**Arabidopsis thaliana Col-0 roots: 10 mM versus 1 mM nitrate**

Wild-type Arabidopsis thaliana (Col-0) seedlings were grown for 11 days on plates with either 10 mM or 1 mM potassium nitrate, and their whole roots were compared by label-free proteomics. Nitrate is both a nutrient and a signal, and it reprograms the expression of transporters, assimilation enzymes and cell-wall genes in roots.

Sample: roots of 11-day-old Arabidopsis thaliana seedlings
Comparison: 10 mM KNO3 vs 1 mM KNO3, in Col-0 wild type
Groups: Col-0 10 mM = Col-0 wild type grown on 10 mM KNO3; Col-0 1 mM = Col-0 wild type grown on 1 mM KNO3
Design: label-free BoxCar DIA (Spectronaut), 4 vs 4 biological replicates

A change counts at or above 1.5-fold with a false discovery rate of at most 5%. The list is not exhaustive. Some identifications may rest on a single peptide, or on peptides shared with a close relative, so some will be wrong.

Of 7379 proteins compared, 106 were higher and 193 lower in “Col-0 10 mM” than in “Col-0 1 mM”.

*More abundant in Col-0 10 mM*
Rac-like GTP-binding protein ARAC8 (ARAC8) [Q9SU67]: 670-fold
Spc97 / Spc98 family of spindle pole body (SBP) component (At3g43610) [AT3G43610]: 320-fold
UvrABC system C protein (At5g01350) [AT5G01350]: 310-fold
no-apical-meristem-associated carboxy-terminal domain protein (At1g66235) [AT1G66235]: 270-fold
High affinity nitrate transporter 2.6 (NRT2.6) [Q9LXH0]: 17-fold
UDP-rhamnose/UDP-galactose transporter 2 (URGT2) [Q9LPU2]: 11-fold
Major facilitator superfamily protein (At2g16660) [AT2G16660]: 8.2-fold
Non-classical arabinogalactan protein 30 (AGP30) [P93013]: 7-fold
Probable alpha,alpha-trehalose-phosphate synthase [UDP-forming] 9 (TPS9) [Q9LRA7]: 5.1-fold
Aquaporin PIP2-3 (PIP2-3) [P30302]: 4.9-fold
Inorganic phosphate transporter 1-1 (PHT1-1) [Q8VYM2]: 4.9-fold
CTP synthase family protein (At1g30820) [AT1G30820]: 4.6-fold
Ferric reduction oxidase 2 (FRO2) [P92949]: 4.1-fold
Probable aquaporin TIP2-2 (TIP2-2) [Q41975]: 4.1-fold
Pectin lyase-like superfamily protein (At2g43890) [AT2G43890]: 3.9-fold
Beta-galactosidase 4 (BGAL4) [Q9SCV8]: 3.7-fold
CASP-like protein 1D2 (At3g06390) [Q9SQU2]: 3.6-fold
Alpha-L-arabinofuranosidase 1 (ASD1) [Q9SG80]: 3.5-fold
EP1-like glycoprotein 2 (At1g78830) [Q9ZVA2]: 3.2-fold
Protein TORNADO 2 (TRN2) [Q9FIQ5]: 3.1-fold
Ferric reduction oxidase 5 (FRO5) [Q9FLW2]: 3-fold
Kunitz trypsin inhibitor 4 (KTI4) [Q8RXD5]: 3-fold
Beta-glucosidase 46 (BGLU46) [O80690]: 2.9-fold
Expansin-A9 (EXPA9) [Q9LZ99]: 2.9-fold
AGAMOUS-like-34 (AT5G26580): 2.9-fold
LDL receptor wingless signaling/trafficking chaperone (At2g46000) [AT2G46000]: 2.8-fold
TRAF-like family protein (At5g26280) [AT5G26280]: 2.8-fold
TLD-domain containing nucleolar protein (At5g39590) [AT5G39590]: 2.8-fold
Berberine bridge enzyme-like 11 (At1g30730) [Q9SA88]: 2.8-fold
Putative F-box/kelch-repeat protein At3g20710 (At3g20710) [Q9LHQ0]: 2.7-fold
Casparian strip membrane protein 1 (CASP1) [Q9SIH4]: 2.6-fold
Aquaporin TIP1-1 (TIP1-1) [P25818]: 2.6-fold
Oxalate--CoA ligase (AAE3) [Q9SMT7]: 2.5-fold
Peroxidase 69 (PER69) [Q96511]: 2.5-fold
EP1-like glycoprotein 3 (At1g78850) [Q9ZVA4]: 2.5-fold
Aquaporin PIP2-1 (PIP2-1) [P43286]: 2.5-fold
Chloride channel protein CLC-a (CLC-A) [P92941]: 2.4-fold
Cytochrome P450 84A1 (CYP84A1) [Q42600]: 2.4-fold
EP1-like glycoprotein 4 (At1g78860) [Q9ZVA5]: 2.3-fold
Chaperone protein ClpB4, mitochondrial (CLPB4) [Q8VYJ7]: 2.2-fold
Probable alpha,alpha-trehalose-phosphate synthase [UDP-forming] 8 (TPS8) [Q0WUI9]: 2.2-fold
Hevein-like preproprotein (HEL) [P43082]: 2.2-fold
Cytochrome P450 71B2 (CYP71B2) [O65788]: 2.2-fold
Probable beta-D-xylosidase 2 (BXL2) [Q94KD8]: 2.2-fold
imidazolonepropionase (Protein of unknown function%2C DUF642) (At2g41810) [AT2G41810]: 2.2-fold
Berberine bridge enzyme-like 10 (At1g30720) [Q9SA87]: 2.2-fold
Aquaporin PIP2-2 (PIP2-2) [P43287]: 2.1-fold
Putative expansin-A17 (EXPA17) [Q9ZSI1]: 2-fold
Peroxidase 21 (PER21) [Q42580]: 2-fold
Casparian strip membrane protein 3 (CASP3) [Q9ZQI2]: 2-fold
Nascent polypeptide-associated complex subunit alpha-like protein 2 (At3g49470) [Q94JX9]: 2-fold
Amine oxidase [copper-containing] gamma 1 (CuAOgamma1) [Q8H1H9]: 2-fold
Sugar transport protein 4 (STP4) [Q39228]: 2-fold
Endochitinase At2g43610 (At2g43610) [O22842]: 1.9-fold
Xylose isomerase (XYLA) [Q9FKK7]: 1.9-fold
aluminum induced protein with YGL and LRDR motifs (At5g43830) [AT5G43830]: 1.9-fold
Catalase-1 (CAT1) [Q96528]: 1.9-fold
Sorbitol dehydrogenase (SDH) [Q9FJ95]: 1.8-fold
Phosphatidylinositol-3-phosphatase SAC1 (SAC1) [Q7XZU3]: 1.8-fold
Cystathionine gamma-synthase 1, chloroplastic (CGS1) [P55217]: 1.8-fold
Uroporphyrinogen decarboxylase 1, chloroplastic (HEME1) [Q93ZB6]: 1.8-fold
Peroxidase 45 (PER45) [Q96522]: 1.8-fold
Aquaporin PIP1-2 (PIP1-2) [Q06611]: 1.8-fold
Berberine bridge enzyme-like 16 (At2g34810) [O64745]: 1.8-fold
N6-adenosine-methyltransferase non-catalytic subunit MTB (MTB) [Q94AI4]: 1.8-fold
Jacalin-related lectin 20 (JAL20) [O80998]: 1.8-fold
Acetolactate synthase small subunit 1, chloroplastic (AHASS1) [Q93YZ7]: 1.7-fold
Plant invertase/pectin methylesterase inhibitor superfamily protein (At5g62340) [AT5G62340]: 1.7-fold
Large ribosomal subunit protein eL19x (RPL19A) [Q9SRX2]: 1.7-fold
Aquaporin TIP1-2 (TIP1-2) [Q41963]: 1.7-fold
Assimilatory sulfite reductase (ferredoxin), chloroplastic (SIR) [Q9LZ66]: 1.7-fold
Calcium-transporting ATPase 4, plasma membrane-type (ACA4) [O22218]: 1.7-fold
BIIDXI-like protein At5g11420 (At5g11420) [Q9LYE7]: 1.7-fold
Small ribosomal subunit protein uS3y (RPS3B) [Q9M339]: 1.7-fold
Subtilisin-like protease SBT4.12 (SBT4.12) [Q8L7D2]: 1.7-fold
At1g10140 (At1g10140) [AT1G10140]: 1.7-fold
rRNA 2'-O-methyltransferase fibrillarin 2 (FIB2) [Q94AH9]: 1.7-fold
DNA-binding protein (At2g03270) [AT2G03270]: 1.6-fold
Galacturonosyltransferase 8 (GAUT8) [Q9LSG3]: 1.6-fold
Copper transport protein CCH (CCH) [O82089]: 1.6-fold
Large ribosomal subunit protein uL16x (RPL10C) [Q93W22]: 1.6-fold
Protein PELPK1 (PELPK1) [Q9LXB8]: 1.6-fold
Delta-1-pyrroline-5-carboxylate dehydrogenase 12A1, mitochondrial (ALDH12A1) [Q8VZC3]: 1.6-fold
Protein LURP-one-related 15 (At5g01750) [Q9LZX1]: 1.6-fold
cytochrome P450%2C family 705%2C subfamily A%2C polypeptide 21 (At3g20120) [AT3G20120]: 1.6-fold
Aquaporin TIP2-1 (TIP2-1) [Q41951]: 1.6-fold
Probable aquaporin PIP1-5 (PIP1-5) [Q8LAA6]: 1.6-fold
Protein IQ-DOMAIN 2 (IQD2) [Q93ZH7]: 1.6-fold
AT-hook motif nuclear-localized protein 1 (AHL1) [Q8VYJ2]: 1.6-fold
Nitrilase 3 (NIT3) [P46010]: 1.6-fold
2-oxoglutarate (2OG) and Fe(II)-dependent oxygenase superfamily protein (At3g19010) [AT3G19010]: 1.6-fold
Alpha-mannosidase At3g26720 (At3g26720) [P94078]: 1.6-fold
HR-like lesion-inducing protein-like protein (At3g23180) [AT3G23180]: 1.6-fold
RNA-binding protein CP29B, chloroplastic (CP29B) [Q9ZUU4]: 1.6-fold
Large ribosomal subunit protein eL19z (RPL19B) [Q9LUQ6]: 1.6-fold
Delta-1-pyrroline-5-carboxylate synthase A (P5CSA) [P54887]: 1.6-fold
MA3 DOMAIN-CONTAINING TRANSLATION REGULATORY FACTOR 3 (MRF3) [Q8W4Q4]: 1.5-fold
Xylulose kinase 2 (XK2) [Q949W8]: 1.5-fold
U4/U6 small nuclear ribonucleoprotein Prp31 homolog (PRP31) [Q8RXN6]: 1.5-fold
Methylcrotonoyl-CoA carboxylase subunit alpha, mitochondrial (MCCA) [Q42523]: 1.5-fold
HXXXD-type acyl-transferase family protein (At5g01210) [AT5G01210]: 1.5-fold
Large ribosomal subunit protein eL33z (RPL35AB) [Q9FZH0]: 1.5-fold
Galactose mutarotase-like superfamily protein (AT3G47800): 1.5-fold
LL-diaminopimelate aminotransferase, chloroplastic (DAP) [Q93ZN9]: 1.5-fold
At5g19340 (At5g19340) [AT5G19340]: 1.5-fold
Ribosome production factor 2 homolog (At3g23620) [Q9LUG5]: 1.5-fold

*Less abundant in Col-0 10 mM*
Thioredoxin superfamily protein (At4g12170) [AT4G12170]: 1000-fold
Zinc finger protein 6 (ZFP6) [Q39265]: 650-fold
Glutaredoxin-C1 (GRXC1) [Q8L8T2]: 530-fold
Cytoplasmic tRNA 2-thiolation protein 1 (NCS6) [O64862]: 320-fold
Protein kinase superfamily protein (At3g08760) [AT3G08760]: 310-fold
Germin-like protein subfamily 3 member 2 (At3g10080) [Q9SR72]: 300-fold
Protein prenylyltransferase superfamily protein (At1g10095) [AT1G10095]: 210-fold
transmembrane protein-like protein (At2g46060) [AT2G46060]: 190-fold
Lysine histidine transporter-like 8 (AATL1) [Q9SX98]: 180-fold
GRIP/coiled-coil protein%2C putative (DUF1664) (At2g02730) [AT2G02730]: 130-fold
Large ribosomal subunit protein bL21m (RPL21M) [Q8L9A0]: 62-fold
Polyketide cyclase/dehydrase and lipid transport superfamily protein (AT4G14060): 33-fold
Uncharacterized protein At5g50100, chloroplastic (At5g50100) [Q8W485]: 16-fold
Urea-proton symporter DUR3 (DUR3) [F4KD71]: 8.7-fold
Amino acid permease 4 (AAP4) [Q9FN04]: 8-fold
Zinc-binding dehydrogenase family protein (At5g37980) [AT5G37980]: 7.2-fold
Dirigent protein 20 (DIR20) [Q9C891]: 6.8-fold
Cytochrome b5 isoform A (CB5-A) [Q9FDW8]: 5.4-fold
Ferritin-1, chloroplastic (FER1) [Q39101]: 5.2-fold
Polyketide cyclase/dehydrase and lipid transport superfamily protein (At4g23680) [AT4G23680]: 5.1-fold
Flavin-containing monooxygenase FMO GS-OX-like 2 (At1g12200) [Q9FWW9]: 4.5-fold
S-adenosyl-L-methionine-dependent methyltransferases superfamily protein (At2g41380) [AT2G41380]: 4.3-fold
Probable glutamate dehydrogenase 3 (GSH3) [Q9S7A0]: 4.1-fold
Geranylgeranyl pyrophosphate synthase 12, chloroplastic (At3g32040) [Q9LHR4]: 4.1-fold
Bifunctional inhibitor/lipid-transfer protein/seed storage 2S albumin superfamily protein (AT5G46890): 4-fold
ESSS subunit of NADH (At2g42310) [AT2G42310]: 3.8-fold
Glutathione S-transferase U1 (GSTU1) [Q9ZW30]: 3.6-fold
REF/SRPP-like protein At1g67360 (At1g67360) [Q9FYF7]: 3.5-fold
Phosphoinositide phospholipase C 7 (PLC7) [Q9LY51]: 3.4-fold
Allantoate deiminase (AAH) [O49434]: 3.3-fold
Receptor-like protein 44 (RLP44) [Q9M2Y3]: 3.2-fold
Laccase-17 (LAC17) [Q9FJD5]: 3.2-fold
Receptor-like protein 12 (RLP12) [Q9C9H7]: 3.2-fold
Nucleobase-ascorbate transporter 5 (NAT5) [Q8RWE9]: 3.1-fold
Cofactor-independent phosphoglycerate mutase (At3g30841) [AT3G30841]: 3.1-fold
G-type lectin S-receptor-like serine/threonine-protein kinase At1g11300 (At1g11300) [Q9SXB4]: 3.1-fold
Serine carboxypeptidase-like 51 (SCPL51) [Q67Y83]: 3-fold
Probable fatty acyl-CoA reductase 4 (FAR4) [Q9LXN3]: 2.9-fold
Probable xyloglucan endotransglucosylase/hydrolase protein 32 (XTH32) [Q9SJL9]: 2.9-fold
Germin-like protein subfamily T member 2 (At1g18980) [Q9LMC9]: 2.9-fold
D-3-phosphoglycerate dehydrogenase 2, chloroplastic (PGDH2) [O04130]: 2.9-fold
4-coumarate--CoA ligase 4 (4CL4) [Q9LU36]: 2.9-fold
Organic cation/carnitine transporter 5 (OCT5) [Q9SAK7]: 2.9-fold
MLP-like protein 165 (MLP165) [Q9C7I7]: 2.8-fold
Putative glycerol-3-phosphate transporter 4 (At4g17550) [O23596]: 2.8-fold
Probable acyl-activating enzyme 10 (AEE10) [Q9LPK7]: 2.7-fold
Polyketide cyclase/dehydrase and lipid transport superfamily protein (At3g26460) [AT3G26460]: 2.7-fold
Phosphorylase superfamily protein (At4g28940) [AT4G28940]: 2.7-fold
Uncharacterized mitochondrial protein AtMg01030 (AtMg01030) [P92537]: 2.7-fold
Phenylalanine ammonia-lyase 1 (PAL1) [P35510]: 2.6-fold
Multiple C2 domain and transmembrane region protein 2 (MCTP2) [Q9FI32]: 2.6-fold
Prohibitin-1, mitochondrial (PHB1) [O49460]: 2.6-fold
Probable plastid-lipid-associated protein 2, chloroplastic (PAP2) [O49629]: 2.6-fold
Glutamine synthetase cytosolic isozyme 1-4 (GLN1-4) [Q9FMD9]: 2.6-fold
Glutathione S-transferase U7 (GSTU7) [Q9ZW24]: 2.6-fold
2-oxoadipate dioxygenase/decarboxylase (At1g27030) [AT1G27030]: 2.5-fold
12-oxophytodienoate reductase 1 (OPR1) [Q8LAH7]: 2.5-fold
TRAF-like family protein (At3g17380) [AT3G17380]: 2.5-fold
Nitrate reductase [NADH] 2 (NIA2) [P11035]: 2.5-fold
Phenylalanine ammonia-lyase 2 (PAL2) [P45724]: 2.5-fold
Serine carboxypeptidase-like 29 (SCPL29) [Q949Q7]: 2.5-fold
Thioredoxin superfamily protein (At1g07080) [AT1G07080]: 2.5-fold
Protein PHLOEM PROTEIN 2-LIKE A8 (PP2A8) [Q9FHE9]: 2.5-fold
Non-specific lipid transfer protein GPI-anchored 22 (LTPG22) [Q9M2G1]: 2.4-fold
Plant L-ascorbate oxidase (At5g21105) [AT5G21105]: 2.4-fold
Uncharacterized methyltransferase At2g41040, chloroplastic (At2g41040) [Q0WPT7]: 2.4-fold
Glutathione S-transferase U22 (GSTU22) [Q8GYM1]: 2.3-fold
12-oxophytodienoate reductase 2 (OPR2) [Q8GYB8]: 2.3-fold
Vacuolar-processing enzyme delta-isozyme (dVPE) [Q9LJX8]: 2.3-fold
Ubiquinol oxidase 1a, mitochondrial (AOX1A) [Q39219]: 2.3-fold
Glyoxylate/hydroxypyruvate reductase HPR3 (HPR3) [Q9LE33]: 2.3-fold
Phenazine biosynthesis PhzC/PhzF protein (At1g03210) [AT1G03210]: 2.2-fold
Dirigent protein 21 (DIR21) [Q9SS03]: 2.2-fold
4-coumarate--CoA ligase 1 (4CL1) [Q42524]: 2.2-fold
RNA-binding (RRM/RBD/RNP motifs) family protein (At4g13860) [AT4G13860]: 2.2-fold
cytochrome P450%2C family 89%2C subfamily A%2C polypeptide 5 (At1g64950) [AT1G64950]: 2.2-fold
Class V chitinase (ChiC) [O81862]: 2.2-fold
Melibiase family protein (At3g26380) [AT3G26380]: 2.2-fold
O-methyltransferase family protein (At1g77520) [AT1G77520]: 2.2-fold
S-adenosyl-L-methionine-dependent methyltransferases superfamily protein (At4g29590) [AT4G29590]: 2.2-fold
Acireductone dioxygenase 3 (ARD3) [Q8W108]: 2.1-fold
UDP-glycosyltransferase 73B3 (UGT73B3) [Q8W491]: 2.1-fold
Vacuolar-processing enzyme gamma-isozyme (At4g32940) [Q39119]: 2.1-fold
Probable carbohydrate esterase At4g34215 (At4g34215) [Q8L9J9]: 2.1-fold
Glycosyl hydrolase family 17 protein (At5g42720) [AT5G42720]: 2.1-fold
Fatty alcohol:caffeoyl-CoA acyltransferase (FACT) [Q9FFQ7]: 2.1-fold
Acireductone dioxygenase 2 (ARD2) [Q8GXE2]: 2.1-fold
Phenylalanine ammonia-lyase 4 (PAL4) [Q9SS45]: 2.1-fold
O-methyltransferase family protein (At1g77530) [AT1G77530]: 2.1-fold
BTB/POZ domain-containing protein SETH6 (SETH6) [O82253]: 2.1-fold
Acetylserotonin O-methyltransferase (ASMT) [Q9T003]: 2-fold
Nudix hydrolase 1 (NUDT1) [Q9CA40]: 2-fold
NAD(P)-binding Rossmann-fold superfamily protein (At3g26770) [AT3G26770]: 2-fold
Glucomannan 4-beta-mannosyltransferase 2 (CSLA2) [Q9FNI7]: 2-fold
Ammonium transporter 1 member 3 (AMT1-3) [Q9SQH9]: 2-fold
Laccase-7 (LAC7) [Q9SR40]: 2-fold
Cinnamoyl-CoA reductase 1 (CCR1) [Q9S9N9]: 1.9-fold
GTP-binding protein 1 (AT5G52210): 1.9-fold
Bidirectional sugar transporter SWEET16 (SWEET16) [Q9LUR4]: 1.9-fold
Inositol-3-phosphate synthase isozyme 1 (IPS1) [P42801]: 1.9-fold
Adenine nucleotide alpha hydrolases-like superfamily protein (At2g47710) [AT2G47710]: 1.9-fold
Thiol protease aleurain (ALEU) [Q8H166]: 1.9-fold
Shikimate O-hydroxycinnamoyltransferase (HST) [Q9FI78]: 1.9-fold
Linoleate 9S-lipoxygenase 1 (LOX1) [Q06327]: 1.9-fold
ABC transporter A family member 2 (ABCA2) [Q84K47]: 1.9-fold
4-coumarate--CoA ligase 2 (4CL2) [Q9S725]: 1.9-fold
Flavonol 3-O-glucosyltransferase UGT71C1 (UGT71C1) [O82381]: 1.8-fold
O-Glycosyl hydrolases family 17 protein (At3g55430) [AT3G55430]: 1.8-fold
Probable caffeoyl-CoA O-methyltransferase At4g26220 (At4g26220) [Q9C5D7]: 1.8-fold
Phosphatidylinositol:ceramide inositolphosphotransferase 2 (IPCS2) [Q9SH93]: 1.8-fold
Phosphoinositide phospholipase C 1 (PLC1) [Q39032]: 1.8-fold
Nucleoside hydrolase 3 (NSH3) [Q8RY23]: 1.8-fold
AAA-ATPase At1g43910 (At1g43910) [Q9LP11]: 1.8-fold
Protein CHROMATIN REMODELING 19 (ETL1) [Q9ZUL5]: 1.8-fold
triacylglycerol lipase-like 1 (AT1G45201): 1.8-fold
Cysteine proteinase RD21A (RD21A) [P43297]: 1.8-fold
Protein NETWORKED 4A (NET4A) [F4KEW8]: 1.8-fold
Homoarginine-6-hydroxylase 2-ODD-C23.1 (2ODDC23.1) [Q84MB6]: 1.8-fold
Beta-glucosidase 15 (BGLU15) [O64879]: 1.8-fold
Ricin B-like lectin EULS3 (EULS3) [Q945P1]: 1.8-fold
Metalloendoproteinase 2-MMP (2MMP) [O04529]: 1.8-fold
Probable LRR receptor-like serine/threonine-protein kinase At1g06840 (At1g06840) [C0LGD7]: 1.8-fold
endoribonuclease (At3g04480) [AT3G04480]: 1.8-fold
Isoflavone reductase homolog P3 (At1g75280) [P52577]: 1.7-fold
Calcium-dependent phosphotriesterase superfamily protein (At2g16760) [AT2G16760]: 1.7-fold
Jasmonate-induced oxygenase 2 (JOX2) [Q9FFF6]: 1.7-fold
Glutathione S-transferase U8 (GSTU8) [Q9SR36]: 1.7-fold
AWPM-19-like family protein (At5g18970) [AT5G18970]: 1.7-fold
Cyclase-like protein 1 (CYCLASE1) [Q93V74]: 1.7-fold
Phospholipase D delta (PLDDELTA) [Q9C5Y0]: 1.7-fold
Cysteine/Histidine-rich C1 domain family protein (At1g29180) [AT1G29180]: 1.7-fold
UDP-glycosyltransferase 72B1 (UGT72B1) [Q9M156]: 1.7-fold
Glycerol-3-phosphate 2-O-acyltransferase 4 (GPAT4) [Q9LMM0]: 1.7-fold
Diacylglycerol kinase 3 (DGK3) [Q8VZG1]: 1.7-fold
UDP-Glycosyltransferase superfamily protein (At3g15940) [AT3G15940]: 1.7-fold
ribosomal protein L7/L12 domain-containing protein (At1g70190) [AT1G70190]: 1.7-fold
Peroxisomal membrane protein 11C (PEX11C) [Q9LQ73]: 1.7-fold
Serine carboxypeptidase-like 28 (SCPL28) [Q8S8K6]: 1.7-fold
Putative ammonium transporter 1 member 5 (AMT1-5) [Q9LK16]: 1.7-fold
Hydroxyacylglutathione hydrolase 1, mitochondrial (GLX2-1) [O24495]: 1.6-fold
E3 ubiquitin-protein ligase RGLG5 (RGLG5) [Q8LB88]: 1.6-fold
Protein kinase superfamily protein (At4g24100) [AT4G24100]: 1.6-fold
Cytochrome b561 and DOMON domain-containing protein At3g25290 (At3g25290) [Q9LSE7]: 1.6-fold
Chloride channel protein CLC-b (CLC-B) [P92942]: 1.6-fold
Aberrant root formation protein 4 (ALF4) [Q84VX3]: 1.6-fold
Cysteine-rich receptor-like protein kinase 25 (CRK25) [Q9M0X5]: 1.6-fold
Serine carboxypeptidase-like 49 (SCPL49) [P32826]: 1.6-fold
Probable carboxylesterase 18 (CXE18) [Q9LT10]: 1.6-fold
Cytochrome P450 71A27 (CYP71A27) [O65438]: 1.6-fold
nitroreductase family protein (At1g02020) [AT1G02020]: 1.6-fold
Syntaxin-52 (SYP52) [Q94KK7]: 1.6-fold
NAD(P)-linked oxidoreductase superfamily protein (At1g59950) [AT1G59950]: 1.6-fold
RNA-binding (RRM/RBD/RNP motifs) family protein (At1g14340) [AT1G14340]: 1.6-fold
Hydroxyacylglutathione hydrolase 2, mitochondrial (At2g31350) [Q9SID3]: 1.6-fold
Malate dehydrogenase 2, mitochondrial (At3g15020) [Q9LKA3]: 1.6-fold
Phosphorylase superfamily protein (At4g24340) [AT4G24340]: 1.6-fold
stress up-regulated Nod 19 protein (At5g61820) [AT5G61820]: 1.6-fold
Peptide-N4-(N-acetyl-beta-glucosaminyl)asparagine amidase A protein (At3g14920) [AT3G14920]: 1.6-fold
Aspartic proteinase A3 (APA3) [Q9XEC4]: 1.6-fold
FAD/NAD(P)-binding oxidoreductase family protein (At3g44190) [AT3G44190]: 1.6-fold
UDP-glycosyltransferase 79B4 (UGT79B4) [Q9LJA6]: 1.6-fold
RmlC-like cupins superfamily protein (At4g10280) [AT4G10280]: 1.6-fold
Expansin-B3 (EXPB3) [Q9M0I2]: 1.6-fold
Cationic amino acid transporter 9, chloroplastic (CAT9) [Q9C5D6]: 1.5-fold
Arogenate dehydratase 5, chloroplastic (ADT5) [Q9FNJ8]: 1.5-fold
UDP-glucose 4-epimerase 5 (UGE5) [Q9SN58]: 1.5-fold
Peroxidase 30 (PER30) [Q9LSY7]: 1.5-fold
Mitochondrial pyruvate carrier 4 (MPC4) [O49636]: 1.5-fold
voltage-dependent L-type calcium channel subunit (AT5G16550): 1.5-fold
Pyruvate decarboxylase 2 (PDC2) [Q9FFT4]: 1.5-fold
Berberine bridge enzyme-like 8 (At1g30700) [Q9SA85]: 1.5-fold
Catalase-3 (CAT3) [Q42547]: 1.5-fold
Probable LRR receptor-like serine/threonine-protein kinase At5g65240 (At5g65240) [C0LGX1]: 1.5-fold
Uncharacterized protein At4g06744 (At4g06744) [Q8W3M4]: 1.5-fold
alpha/beta-Hydrolases superfamily protein (At1g56630) [AT1G56630]: 1.5-fold
Cinnamyl alcohol dehydrogenase 5 (CAD5) [O49482]: 1.5-fold
Glutathione S-transferase U25 (GSTU25) [Q9SHH7]: 1.5-fold
5-methyltetrahydropteroyltriglutamate--homocysteine methyltransferase 2 (MS2) [Q9SRV5]: 1.5-fold
Phospholipid-transporting ATPase 1 (ALA1) [P98204]: 1.5-fold
Monocopper oxidase-like protein SKS1 (SKS1) [Q8VXX5]: 1.5-fold
Chalcone--flavanone isomerase 1 (CHI1) [P41088]: 1.5-fold

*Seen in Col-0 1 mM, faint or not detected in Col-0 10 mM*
Iron-sulfur cluster assembly protein 1 (ISU1) [O49627]: 4/4 replicates
Protein ZINC INDUCED FACILITATOR-LIKE 1 (ZIFL1) [Q94BZ1]: 4/4 replicates
Peroxidase 38 (PER38) [Q9LDA4]: 4/4 replicates
P-loop containing nucleoside triphosphate hydrolases superfamily protein (At2g15730) [AT2G15730]: 4/4 replicates
RNA-binding KH domain-containing protein (At2g22600) [AT2G22600]: 4/4 replicates
hapless protein (At5g56240) [AT5G56240]: 4/4 replicates
Protein PTST homolog 2, chloroplastic (PTST2) [Q9LFY0]: 4/4 replicates
Abscisic acid receptor PYL4 (PYL4) [O80920]: 4/4 replicates
Tryptophan aminotransferase-related protein 4 (TAR4) [Q93Z38]: 4/4 replicates
Histone deacetylase 6 (HDA6) [Q9FML2]: 4/4 replicates
Phosphatidylinositol/phosphatidylcholine transfer protein SFH5 (SFH5) [Q8GXC6]: 4/4 replicates
F-box protein SKIP5 (SKIP5) [Q94FT2]: 4/4 replicates

The high-affinity nitrate transporter NRT2.6 is higher at 10 mM, while the urea transporter DUR3 and the amino acid permease AAP4 are lower, in line with less need to scavenge alternative nitrogen sources. Phosphate and iron uptake proteins (PHT1-1, FRO2, FRO5) also rise, which points to cross-talk between nutrient pathways. The several-hundred-fold changes probably reflect proteins near the detection limit in one condition.